# phb2 Prohibitin in Danio rerio

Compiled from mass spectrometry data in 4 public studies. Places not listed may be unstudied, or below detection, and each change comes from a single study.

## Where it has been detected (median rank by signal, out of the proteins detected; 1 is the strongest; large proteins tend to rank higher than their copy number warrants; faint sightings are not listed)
  liver	rank 380 of 5200 (1 study)
  larva	rank 390 of 3700 (2 studies, 110 to 680)
  embryo	rank 630 of 7700 (1 study)